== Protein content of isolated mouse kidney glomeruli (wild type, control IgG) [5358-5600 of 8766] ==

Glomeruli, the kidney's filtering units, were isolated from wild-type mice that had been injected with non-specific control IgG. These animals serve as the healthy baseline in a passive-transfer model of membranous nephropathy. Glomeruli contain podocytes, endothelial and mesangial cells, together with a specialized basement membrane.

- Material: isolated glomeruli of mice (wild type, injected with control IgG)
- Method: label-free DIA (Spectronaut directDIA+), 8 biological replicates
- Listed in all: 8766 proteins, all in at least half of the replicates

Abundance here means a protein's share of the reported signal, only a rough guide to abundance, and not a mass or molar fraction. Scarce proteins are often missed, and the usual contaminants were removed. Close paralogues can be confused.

- Rtl8b, CAAX box 1 homolog A (Human) | 7.7 ppm
- Chic2, Cysteine-rich hydrophobic domain-containing protein 2 | 7.7 ppm
- Pxmp2, Peroxisomal membrane protein 2 | 7.7 ppm
- Gnpat, Dihydroxyacetone phosphate acyltransferase | 7.7 ppm
- Fbxo11, F-box only protein 11 | 7.7 ppm
- Ptprf, Receptor-type tyrosine-protein phosphatase F | 7.7 ppm
- Rnf185, E3 ubiquitin-protein ligase RNF185 | 7.7 ppm
- Tef, Thyrotroph embryonic factor | 7.7 ppm, seen in 6 of 8
- Rsl24d1, Probable ribosome biogenesis protein RLP24 | 7.6 ppm
- Cps1, Carbamoyl-phosphate synthase [ammonia], mitochondrial | 7.6 ppm
- Zbtb8os, Protein archease | 7.6 ppm
- Slc26a1, Sulfate anion transporter 1 | 7.6 ppm
- Herc1, HECT and RLD domain containing E3 ubiquitin protein ligase family member 1 | 7.6 ppm
- Slc22a8, Organic anion transporter 3 | 7.6 ppm
- Rufy3, Protein RUFY3 | 7.6 ppm
- Alg9, Alpha-1,2-mannosyltransferase ALG9 | 7.6 ppm
- Stx16, Syntaxin-16 | 7.6 ppm
- Ugt2b17, UDP-glucuronosyltransferase 2B17 | 7.6 ppm
- Mgme1, Mitochondrial genome maintenance exonuclease 1 | 7.6 ppm
- Irf2bp1, Interferon regulatory factor 2-binding protein 1 | 7.6 ppm
- Hoxa5, Homeobox protein Hox-A5 | 7.6 ppm
- Rbm6, RNA binding motif protein 6 | 7.6 ppm
- Qrich1, Transcriptional regulator QRICH1 | 7.6 ppm
- P01675, Ig kappa chain V-VI region XRPC 44 | 7.6 ppm, seen in 7 of 8
- Heatr3, HEAT repeat-containing protein 3 | 7.6 ppm
- Sh2b1, SH2B adapter protein 1 | 7.6 ppm
- Zfx, Zinc finger X-chromosomal protein | 7.6 ppm
- Pigk, GPI-anchor transamidase | 7.6 ppm
- Dnaja4, DnaJ homolog subfamily A member 4 | 7.6 ppm
- Cav2, Caveolin-2 | 7.6 ppm
- Ppie, Peptidyl-prolyl cis-trans isomerase E | 7.6 ppm
- Hmgn5, High mobility group nucleosome-binding domain-containing protein 5 | 7.6 ppm
- Timm29, Mitochondrial import inner membrane translocase subunit Tim29 | 7.6 ppm
- Enoph1, Enolase-phosphatase E1 | 7.6 ppm
- Retnlg, Resistin-like gamma | 7.6 ppm
- Zswim8, Zinc finger SWIM domain-containing protein 8 | 7.6 ppm
- Ogg1, N-glycosylase/DNA lyase | 7.6 ppm
- Ubtd1, Ubiquitin domain-containing protein 1 | 7.6 ppm
- Smad3, Mothers against decapentaplegic homolog 3 | 7.6 ppm
- Mrpl46, Large ribosomal subunit protein mL46 | 7.5 ppm
- Acsm5, Acyl-coenzyme A synthetase ACSM5, mitochondrial | 7.5 ppm
- Rps6ka1, Ribosomal protein S6 kinase alpha-1 | 7.5 ppm
- Sugp1, SURP and G-patch domain-containing protein 1 | 7.5 ppm
- Nkap, NF-kappa-B-activating protein | 7.5 ppm
- Plgrkt, Plasminogen receptor (KT) | 7.5 ppm
- Tmem115, Transmembrane protein 115 | 7.5 ppm
- Mrpl55, Large ribosomal subunit protein mL55 | 7.5 ppm
- Cnot7, CCR4-NOT transcription complex subunit 7 | 7.5 ppm
- Pdf, Peptide deformylase, mitochondrial | 7.5 ppm
- Lbh, Protein LBH | 7.5 ppm
- Usp25, Ubiquitin carboxyl-terminal hydrolase 25 | 7.5 ppm
- Ctu2, Cytoplasmic tRNA 2-thiolation protein 2 | 7.5 ppm
- Igkv5-48, Immunoglobulin kappa variable 5-48 | 7.5 ppm
- Scn10a, Sodium channel protein type 10 subunit alpha | 7.5 ppm, seen in 7 of 8
- Rnaseh1, Ribonuclease H1 | 7.5 ppm
- Tasor, Protein TASOR | 7.5 ppm
- Megf9, Multiple epidermal growth factor-like domains protein 9 | 7.5 ppm
- Pikfyve, 1-phosphatidylinositol 3-phosphate 5-kinase | 7.5 ppm
- Rbl2, Retinoblastoma-like protein 2 | 7.5 ppm
- Aars2, Alanine--tRNA ligase, mitochondrial | 7.5 ppm
- Tdrd3, Tudor domain-containing protein 3 | 7.5 ppm
- Wac, WW domain-containing adapter protein with coiled-coil | 7.5 ppm
- Dcun1d3, DCN1-like protein 3 | 7.5 ppm
- Ache, Acetylcholinesterase | 7.5 ppm
- Emx1, Homeobox protein EMX1 | 7.5 ppm
- Ces2c, Acylcarnitine hydrolase | 7.5 ppm
- Myom2, Myomesin 2 | 7.5 ppm
- Pde3b, cGMP-inhibited 3',5'-cyclic phosphodiesterase 3B | 7.5 ppm
- Rpp25l, Ribonuclease P protein subunit p25-like protein | 7.5 ppm
- Slc16a1, Monocarboxylate transporter 1 | 7.5 ppm
- Cdkal1, Threonylcarbamoyladenosine tRNA methylthiotransferase | 7.5 ppm
- Fgfr1op2, FGFR1 oncogene partner 2 homolog | 7.5 ppm
- Lbp, Lipopolysaccharide-binding protein | 7.5 ppm
- Rpf2, Ribosome production factor 2 homolog | 7.5 ppm
- Tmem67, Meckelin | 7.5 ppm
- Fez2, Fasciculation and elongation protein zeta-2 | 7.5 ppm
- Eif4e3, Eukaryotic translation initiation factor 4E type 3 | 7.5 ppm
- Rev3l, DNA polymerase zeta catalytic subunit | 7.5 ppm
- Msto1, Protein misato homolog 1 | 7.5 ppm
- Pcolce, Procollagen C-endopeptidase enhancer 1 | 7.5 ppm
- Ehmt2, Histone-lysine N-methyltransferase EHMT2 | 7.5 ppm
- Tbrg4, FAST kinase domain-containing protein 4 | 7.5 ppm
- Cyp2a4, Cytochrome P450 2A4 | 7.5 ppm
- Bptf, Bromodomain PHD finger transcription factor | 7.4 ppm
- Riok3, Serine/threonine-protein kinase RIO3 | 7.4 ppm
- Mtcl2, Microtubule cross-linking factor 2 | 7.4 ppm
- Kat8, Histone acetyltransferase KAT8 | 7.4 ppm
- Phf8, Histone lysine demethylase PHF8 | 7.4 ppm
- Rnf14, E3 ubiquitin-protein ligase RNF14 | 7.4 ppm
- Rbl1, Retinoblastoma-like protein 1 | 7.4 ppm
- Ttl, Tubulin--tyrosine ligase | 7.4 ppm
- Txnrd2, Thioredoxin reductase 2, mitochondrial | 7.4 ppm
- Ldb3, LIM domain-binding protein 3 | 7.4 ppm
- Akr1c18, Aldo-keto reductase family 1 member C18 | 7.4 ppm
- Nasp, Nuclear autoantigenic sperm protein | 7.4 ppm
- Gc, Vitamin D-binding protein | 7.4 ppm
- Gmeb1, Glucocorticoid modulatory element-binding protein 1 | 7.4 ppm
- Get4, Golgi to ER traffic protein 4 homolog | 7.4 ppm
- Nt5dc2, 5'-nucleotidase domain containing 2 | 7.4 ppm
- Ubr5, E3 ubiquitin-protein ligase UBR5 | 7.4 ppm
- Commd5, COMM domain-containing protein 5 | 7.4 ppm
- Cfap20, Cilia- and flagella-associated protein 20 | 7.4 ppm
- Exosc7, Exosome complex exonuclease RRP42 | 7.4 ppm
- Znrf1, E3 ubiquitin-protein ligase ZNRF1 | 7.4 ppm
- Ablim2, Actin-binding LIM protein 2 | 7.4 ppm
- Foxc1, Forkhead box protein C1 | 7.4 ppm
- Sgip1, SH3-containing GRB2-like protein 3-interacting protein 1 | 7.4 ppm
- Wdsub1, WD repeat, SAM and U-box domain-containing protein 1 | 7.3 ppm
- Mff, Mitochondrial fission factor | 7.3 ppm
- Tatdn1, Deoxyribonuclease TATDN1 | 7.3 ppm
- Ppp2r5b, Serine/threonine-protein phosphatase 2A 56 kDa regulatory subunit beta isoform | 7.3 ppm
- Slc25a42, Mitochondrial coenzyme A transporter SLC25A42 | 7.3 ppm
- Capn7, Calpain-7 | 7.3 ppm
- Bcl7a, B-cell CLL/lymphoma 7 protein family member A | 7.3 ppm
- Micu3, Calcium uptake protein 3, mitochondrial | 7.3 ppm
- Enpp3, Ectonucleotide pyrophosphatase/phosphodiesterase family member 3 | 7.3 ppm
- Hs2st1, Heparan sulfate 2-O-sulfotransferase 1 | 7.3 ppm
- Xrcc5, X-ray repair cross-complementing protein 5 | 7.3 ppm
- Rnf167, E3 ubiquitin-protein ligase RNF167 | 7.3 ppm
- Frmd6, FERM domain-containing protein 6 | 7.3 ppm
- Dhx8, ATP-dependent RNA helicase DHX8 | 7.3 ppm
- Ccz1, Vacuolar fusion protein CCZ1 homolog | 7.3 ppm
- Stx11, Syntaxin-11 | 7.3 ppm
- Acot11, Acyl-coenzyme A thioesterase 11 | 7.3 ppm
- Cep128, Centrosomal protein of 128 kDa | 7.3 ppm, seen in 6 of 8
- Plekha3, Pleckstrin homology domain-containing family A member 3 | 7.3 ppm
- Exosc2, Exosome complex component RRP4 | 7.3 ppm
- Tmem72, Transmembrane protein 72 | 7.3 ppm, seen in 5 of 8
- Cdk2, Cyclin-dependent kinase 2 | 7.3 ppm
- Znf787, Zinc finger protein 787 | 7.3 ppm
- Plaur, Urokinase plasminogen activator surface receptor | 7.3 ppm
- Jtb, Protein JTB | 7.3 ppm
- Iap, IgE-binding protein | 7.3 ppm
- Ltf, Lactotransferrin | 7.3 ppm
- Rhoa, Transforming protein RhoA | 7.3 ppm
- Rcor3, REST corepressor 3 | 7.3 ppm
- Coq10b, Coenzyme Q-binding protein COQ10 homolog B, mitochondrial | 7.3 ppm
- C2cd5, C2 domain-containing protein 5 | 7.2 ppm
- Pom121, Nuclear envelope pore membrane protein POM 121 | 7.2 ppm
- Mpp7, MAGUK p55 subfamily member 7 | 7.2 ppm
- Dym, Dymeclin | 7.2 ppm
- Polr3k, DNA-directed RNA polymerase III subunit RPC10 | 7.2 ppm
- Arid2, AT-rich interactive domain-containing protein 2 | 7.2 ppm
- Mepce, 7SK snRNA methylphosphate capping enzyme | 7.2 ppm
- Cdkl5, Cyclin-dependent kinase-like 5 | 7.2 ppm
- Neu3, Sialidase-3 | 7.2 ppm
- Ppan, Suppressor of SWI4 1 homolog | 7.2 ppm
- Q3U6N9, UPF0488 protein C8orf33 homolog | 7.2 ppm
- Gstt2, Glutathione S-transferase theta-2 | 7.2 ppm
- Stard3nl, STARD3 N-terminal-like protein | 7.2 ppm
- Prr15, Proline-rich protein 15 | 7.2 ppm
- Afg2a, ATPase family gene 2 protein homolog A | 7.2 ppm
- Gpr89, Golgi pH regulator | 7.2 ppm
- Mrps10, Small ribosomal subunit protein uS10m | 7.2 ppm
- Serpine2, Glia-derived nexin | 7.2 ppm
- Rogdi, Protein rogdi homolog | 7.2 ppm, seen in 7 of 8
- Ankrd6, Ankyrin repeat domain-containing protein 6 | 7.2 ppm
- Tmem106a, Transmembrane protein 106A | 7.2 ppm
- Aldh1a1, Aldehyde dehydrogenase 1A1 | 7.2 ppm
- Ajuba, LIM domain-containing protein ajuba | 7.2 ppm
- Grk6, G protein-coupled receptor kinase 6 | 7.2 ppm
- Dram2, DNA damage-regulated autophagy modulator protein 2 | 7.2 ppm
- Chmp7, Charged multivesicular body protein 7 | 7.2 ppm
- Arhgef5, Rho guanine nucleotide exchange factor 5 | 7.2 ppm
- Unk, RING finger protein unkempt homolog | 7.1 ppm
- Dtx3l, E3 ubiquitin-protein ligase DTX3L | 7.1 ppm
- Wwc2, Protein WWC2 | 7.1 ppm
- Mark4, MAP/microtubule affinity-regulating kinase 4 | 7.1 ppm
- Slc9a2, Sodium/hydrogen exchanger 2 | 7.1 ppm
- Tcn2, Transcobalamin-2 | 7.1 ppm
- Grb10, Growth factor receptor-bound protein 10 | 7.1 ppm
- Naa16, N-alpha-acetyltransferase 16, NatA auxiliary subunit | 7.1 ppm
- Ciao2b, Cytosolic iron-sulfur assembly component 2B | 7.1 ppm
- Ano8, Anoctamin-8 | 7.1 ppm, seen in 7 of 8
- Ift22, Intraflagellar transport protein 22 homolog | 7.1 ppm
- Bin2, Bridging integrator 2 | 7.1 ppm
- Ctdnep1, CTD nuclear envelope phosphatase 1 | 7.1 ppm
- Gamt, Guanidinoacetate N-methyltransferase | 7.1 ppm
- Sfr1, Swi5-dependent recombination DNA repair protein 1 homolog | 7.1 ppm
- C1qtnf9, Complement C1q and tumor necrosis factor-related protein 9 | 7.1 ppm
- Pgpep1, Pyroglutamyl-peptidase 1 | 7.1 ppm
- Acbd6, Acyl-CoA-binding domain-containing protein 6 | 7.1 ppm
- Il10rb, Interleukin-10 receptor subunit beta | 7.1 ppm
- Ca5b, Carbonic anhydrase 5B, mitochondrial | 7.1 ppm
- Fgfr2, Fibroblast growth factor receptor 2 | 7.1 ppm
- Pacsin3, Protein kinase C and casein kinase II substrate protein 3 | 7.1 ppm
- Pex16, Peroxisomal membrane protein PEX16 | 7.1 ppm
- Rap2c, Ras-related protein Rap-2c | 7.1 ppm
- Gatb, Glutamyl-tRNA(Gln) amidotransferase subunit B, mitochondrial | 7.1 ppm
- Vkorc1l1, Vitamin K epoxide reductase complex subunit 1-like protein 1 | 7.1 ppm
- Vcan, Versican core protein | 7.1 ppm
- Tango2, Transport and Golgi organization 2 homolog | 7.1 ppm
- Dhcr24, Delta(24)-sterol reductase | 7.1 ppm
- Pros1, Vitamin K-dependent protein S | 7 ppm
- Cib1, Calcium and integrin-binding protein 1 | 7 ppm
- Nde1, Nuclear distribution protein nudE homolog 1 | 7 ppm
- Prx, Periaxin | 7 ppm
- Custos, Protein CUSTOS | 7 ppm
- Wtip, Wilms tumor protein 1-interacting protein | 7 ppm
- Utp23, rRNA-processing protein UTP23 homolog | 7 ppm
- Cmip, C-Maf-inducing protein | 7 ppm
- Pigs, GPI-anchor transamidase component PIGS | 7 ppm
- Rrp15, RRP15-like protein | 7 ppm
- Fibp, Acidic fibroblast growth factor intracellular-binding protein | 7 ppm
- Atpaf2, ATP synthase mitochondrial F1 complex assembly factor 2 | 7 ppm
- Lmo2, Rhombotin-2 | 7 ppm
- Mkrn2, E3 ubiquitin-protein ligase makorin-2 | 7 ppm
- Gpld1, Phosphatidylinositol-glycan-specific phospholipase D | 7 ppm
- Eif1, Eukaryotic translation initiation factor 1 | 7 ppm
- Mrpl18, Large ribosomal subunit protein uL18m | 7 ppm
- Sil1, Nucleotide exchange factor SIL1 | 7 ppm
- Shfl, Shiftless antiviral inhibitor of ribosomal frameshifting protein homolog | 7 ppm
- Mtpap, Poly(A) RNA polymerase, mitochondrial | 7 ppm
- Ldlr, Low-density lipoprotein receptor | 7 ppm
- Ca4, Carbonic anhydrase 4 | 7 ppm
- Bmp2k, BMP-2-inducible protein kinase | 7 ppm
- Arfip2, Arfaptin-2 | 7 ppm
- Xrcc4, DNA repair protein XRCC4 | 7 ppm
- Grsf1, G-rich sequence factor 1 | 7 ppm
- Ttf2, Transcription termination factor 2 | 7 ppm
- Gpr108, Protein GPR108 | 7 ppm
- B4gat1, Beta-1,4-glucuronyltransferase 1 | 7 ppm
- Crebbp, Histone lysine acetyltransferase CREBBP | 7 ppm
- Suz12, Polycomb protein Suz12 | 7 ppm
- Slc17a1, Sodium-dependent phosphate transport protein 1 | 6.9 ppm
- Evi5, Ecotropic viral integration site 5 protein | 6.9 ppm
- Dda1, DET1- and DDB1-associated protein 1 | 6.9 ppm
- Ddx39a, ATP-dependent RNA helicase DDX39A | 6.9 ppm
- Zfand5, AN1-type zinc finger protein 5 | 6.9 ppm
- Klf13, Krueppel-like factor 13 | 6.9 ppm
- Zeb1, Zinc finger E-box-binding homeobox 1 | 6.9 ppm
- Phactr2, Phosphatase and actin regulator | 6.9 ppm
- Cxxc1, CXXC-type zinc finger protein 1 | 6.9 ppm
- Snx8, Sorting nexin-8 | 6.9 ppm
- Mbtd1, MBT domain-containing protein 1 | 6.9 ppm, seen in 7 of 8
- Atp6v1g3, V-type proton ATPase subunit G 3 | 6.9 ppm
- Kbtbd2, Kelch repeat and BTB domain-containing protein 2 | 6.9 ppm
- Wiz, Protein Wiz | 6.9 ppm
- Wdr24, GATOR2 complex protein WDR24 | 6.9 ppm
- Tbp, TATA-box-binding protein | 6.9 ppm
- Cdc42bpg, Serine/threonine-protein kinase MRCK gamma | 6.9 ppm
- Brpf1, Peregrin | 6.9 ppm
- Stx18, Syntaxin-18 | 6.9 ppm